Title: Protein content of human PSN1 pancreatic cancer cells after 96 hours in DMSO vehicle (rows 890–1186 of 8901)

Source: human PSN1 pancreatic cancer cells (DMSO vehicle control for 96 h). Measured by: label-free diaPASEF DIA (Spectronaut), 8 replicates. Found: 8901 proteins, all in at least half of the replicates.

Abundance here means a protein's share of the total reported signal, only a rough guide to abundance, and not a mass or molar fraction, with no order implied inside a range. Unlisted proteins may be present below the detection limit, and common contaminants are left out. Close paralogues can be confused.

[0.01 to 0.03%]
- ABCC1 [P33527]
- ABCD1 [P33897]
- ACACA [Q13085]
- ACO1 [P21399]
- ACOT7 [O00154]
- ACTL6A [O96019]
- ADSL [P30566]
- AHCYL2 [Q96HN2]
- AMPD2 [Q01433]
- ANP32E [Q9BTT0]
- ANXA3 [P12429]
- AP1B1 [Q10567]
- AP1M1 [Q9BXS5]
- AP2M1 [Q96CW1]
- AP3B1 [O00203]
- APEH [P13798]
- ARL8A [Q96BM9]
- ARPC1B [O15143]
- ARPC5L [Q9BPX5]
- ASS1 [P00966]
- ATP1B1 [P05026]
- ATP2B1 [P20020]
- ATP5F1E/ATP5F1EP2 [P56381]
- ATP6V1B2 [P21281]
- ATXN2L [Q8WWM7]
- BCCIP [Q9P287]
- BCL2L2 [Q92843]
- BCLAF1 [Q9NYF8]
- BLMH [Q13867]
- BOLA2 [Q9H3K6]
- BPNT1 [O95861]
- BYSL [Q13895]
- CARM1 [Q86X55]
- CBX1 [P83916]
- CHCHD3 [Q9NX63]
- CHORDC1 [Q9UHD1]
- CKAP5 [Q14008]
- CKMT1A [P12532]
- CLIC4 [Q9Y696]
- COLGALT1 [Q8NBJ5]
- COPG2 [Q9UBF2]
- COPS3 [Q9UNS2]
- COPZ1 [P61923]
- CORO1B [Q9BR76]
- CPNE3 [O75131]
- CPOX [P36551]
- CPSF6 [Q16630]
- CPSF7 [Q8N684]
- CTSD [P07339]
- CUTA [O60888]
- CYC1 [P08574]
- CYRIB [Q9NUQ9]
- DAP3 [P51398]
- DBI [P07108]
- DBN1 [Q16643]
- DDX10 [Q13206]
- DDX19A [Q9NUU7]
- DDX24 [Q9GZR7]
- DDX42 [Q86XP3]
- DDX49 [Q9Y6V7]
- DDX52 [Q9Y2R4]
- DDX54 [Q8TDD1]
- DHCR7 [Q9UBM7]
- DHRS9 [Q9BPW9]
- DIAPH1 [O60610]
- DIS3 [Q9Y2L1]
- DNAJA1 [P31689]
- DPM1 [O60762]
- DPM3 [Q9P2X0]
- DPP9 [Q86TI2]
- DYNC2H1 [Q8NCM8]
- ECI1 [P42126]
- EEF1A2 [Q05639]
- EHD1 [Q9H4M9]
- EIF1AX [P47813]
- EIF2B1 [Q14232]
- EIF3H [O15372]
- EIF3K [Q9UBQ5]
- EIF5 [P55010]
- EIF5B [O60841]
- ELOVL1 [Q9BW60]
- ESYT1 [Q9BSJ8]
- EXOSC4 [Q9NPD3]
- EXOSC6 [Q5RKV6]
- FAH [P16930]
- FAM120A [Q9NZB2]
- FAM98A [Q8NCA5]
- FARSA [Q9Y285]
- FEN1 [P39748]
- FLII [Q13045]
- FTSJ3 [Q8IY81]
- FUBP3 [Q96I24]
- G3BP1 [Q13283]
- GAPVD1 [Q14C86]
- GDI1 [P31150]
- GET3 [O43681]
- GFPT2 [O94808]
- GLO1 [Q04760]
- GLOD4 [Q9HC38]
- GMDS [O60547]
- GNAI1 [P63096]
- GNAI3 [P08754]
- GNAS [Q5JWF2]
- GNB1 [P62873]
- GPS1 [Q13098]
- GRHPR [Q9UBQ7]
- GSTM1 [P09488]
- GYG1 [P46976]
- H0YHG0 DnaJ homolog subfamily C member 14
- HADH [Q16836]
- HIBCH [Q6NVY1]
- HIGD1A [Q9Y241]
- HK1 [P19367]
- HK2 [P52789]
- HLA-C [P10321]
- HM13 [Q8TCT9]
- HNRNPDL [O14979]
- HSDL2 [Q6YN16]
- IDH3A [P50213]
- IMP3 [Q9NV31]
- IMPDH1 [P20839]
- INF2 [Q27J81]
- KIF5C [O60282]
- KPNA2 [P52292]
- KPNA4 [O00629]
- LMAN1 [P49257]
- LRRC40 [Q9H9A6]
- LRRFIP1 [Q32MZ4]
- LSM12 [Q3MHD2]
- LSM3 [P62310]
- LYAR [Q9NX58]
- MACF1 [H3BPE1]
- MAGOHB [Q96A72]
- MCCC2 [Q9HCC0]
- MCM3 [P25205]
- MKKS [Q9HB66]
- MPDU1 [O75352]
- MRE11 [P49959]
- MRPL22 [Q9NWU5]
- MRPL49 [Q13405]
- MRPS27 [Q92552]
- MRTO4 [Q9UKD2]
- MSH2 [P43246]
- MSH6 [P52701]
- MT-CO1 [P00395]
- MT-CO2 [P00403]
- MTA2 [O94776]
- MTCH2 [Q9Y6C9]
- MTHFD1L [Q6UB35]
- MVP [Q14764]
- MYO1B [O43795]
- NAA15 [Q9BXJ9]
- NAE1 [Q13564]
- NAPA [P54920]
- NAXE [Q8NCW5]
- NCBP1 [Q09161]
- NCKAP1 [Q9Y2A7]
- NDUFA10 [O95299]
- NDUFAF2 [Q8N183]
- NES [P48681]
- NHERF1 [O14745]
- NOC2L [Q9Y3T9]
- NOMO3/NOMO2 [P69849]
- NOP14 [P78316]
- NUCKS1 [Q9H1E3]
- NUDCD1 [Q96RS6]
- NUDT5 [Q9UKK9]
- NUP155 [O75694]
- NUP205 [Q92621]
- OGDH [Q02218]
- OXSR1 [O95747]
- P4HA1 [P13674]
- PACSIN2 [Q9UNF0]
- PAFAH1B1 [P43034]
- PAFAH1B2 [P68402]
- PAK1 [Q13153]
- PAK2 [Q13177]
- PDAP1 [Q13442]
- PDLIM5 [Q96HC4]
- PDLIM7 [Q9NR12]
- PDPR [Q8NCN5]
- PDS5A [Q29RF7]
- PEPD [P12955]
- PES1 [O00541]
- PFKL [P17858]
- PFKM [P08237]
- PGRMC1 [O00264]
- PLOD3 [O60568]
- PMPCA [Q10713]
- PMPCB [O75439]
- PNO1 [Q9NRX1]
- POR [P16435]
- PPAT [Q06203]
- PPP1CB [P62140]
- PPP2R2A [P63151]
- PPP5C [P53041]
- PREX1 [Q8TCU6]
- PRKCSH [P14314]
- PRPF4 [O43172]
- PRPF6 [O94906]
- PRPSAP2 [O60256]
- PSMB1 [P20618]
- PSMD13 [Q9UNM6]
- PSMD7 [P51665]
- PSMD8 [R4GMR5]
- PTGES [O14684]
- PUM3 [Q15397]
- PUS1 [Q9Y606]
- RAD23A [P54725]
- RAE1 [P78406]
- RANBP1 [P43487]
- RANGAP1 [P46060]
- RASA1 [P20936]
- RDH11 [Q8TC12]
- RETSAT [Q6NUM9]
- RFC4 [P35249]
- RO60 [P10155]
- RPF2 [Q9H7B2]
- RPL39/RPL39P5 [P62891]
- RPRD1B [Q9NQG5]
- RRP1 [P56182]
- RTCB [Q9Y3I0]
- RTRAF [Q9Y224]
- S100A13 [Q99584]
- S100A16 [Q96FQ6]
- SACM1L [Q9NTJ5]
- SAFB [Q15424]
- SAR1B [Q9Y6B6]
- SCAF11 [Q99590]
- SCCPDH [Q8NBX0]
- SCP2 [P22307]
- SDHB [P21912]
- SEC22B [O75396]
- SEC31A [O94979]
- SEC61A1 [P61619]
- SEC61G [P60059]
- SF3A3 [Q12874]
- SLC25A10 [F6RGN5]
- SLC25A11 [Q02978]
- SLC25A12 [O75746]
- SLC25A6 [P12236]
- SLC4A7 [Q9Y6M7]
- SMARCA5 [O60264]
- SNRPA [P09012]
- SNRPE [P62304]
- SOD2 [P04179]
- SPCS2 [Q15005]
- SRP14 [P37108]
- SRP54 [P61011]
- SRPRB [Q9Y5M8]
- SRRT [Q9BXP5]
- STMN1 [P16949]
- STOML2 [Q9UJZ1]
- STRAP [Q9Y3F4]
- STT3B [Q8TCJ2]
- SUCLG2 [Q96I99]
- SUPV3L1 [Q8IYB8]
- SYPL1 [Q16563]
- SYTL2 [Q9HCH5]
- TADA3 [O75528]
- TFAM [Q00059]
- THOC2 [Q8NI27]
- THOP1 [P52888]
- THUMPD1 [Q9NXG2]
- TIMM13 [Q9Y5L4]
- TM9SF3 [Q9HD45]
- TMCO1 [Q9UM00]
- TMED9 [Q9BVK6]
- TNFAIP2 [Q03169]
- TNFRSF1B [P20333]
- TOMM34 [Q15785]
- TPT1 [P13693]
- TRIP13 [Q15645]
- TRMT6 [Q9UJA5]
- TSFM [P43897]
- TUBA4A [P68366]
- TWF2 [Q6IBS0]
- U2SURP [O15042]
- UBA2 [Q9UBT2]
- UBE2D3 [P61077]
- UBE2M [P61081]
- UBE2V1 [Q13404]
- UBE2V2 [Q15819]
- UBR4 [Q5T4S7]
- UGP2 [Q16851]
- USP14 [P54578]
- USP9X [A0A994J4R6]
- UTP14A [Q9BVJ6]
- UTP15 [Q8TED0]
- VAMP8 [Q9BV40]
- VAPA [Q9P0L0]
- VAPB [O95292]
- VRK1 [A0A7P0T824]
- WDR75 [Q8IWA0]
- XPO7 [Q9UIA9]
- YARS2 [Q9Y2Z4]
- ZMPSTE24 [O75844]